== Homo sapiens A8K6A2 – cDNA FLJ77317, highly similar to Homo sapiens retinoblastoma binding protein 7 (RBBP7), mRNA ==

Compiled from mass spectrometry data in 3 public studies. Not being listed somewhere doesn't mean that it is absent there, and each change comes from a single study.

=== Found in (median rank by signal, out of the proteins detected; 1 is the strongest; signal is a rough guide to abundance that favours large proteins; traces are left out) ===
HMC3 cells — #2900 of 8200 (1 study)
craniopharyngioma — #3400 of 5300 (1 study)
breast — #4300 of 7300 (1 study)

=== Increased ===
triple-negative breast tumor vs matched adjacent non-tumor tissue, in surgically resected breast tissue from patients with triple-negative breast cancer: 1.5× (n=9)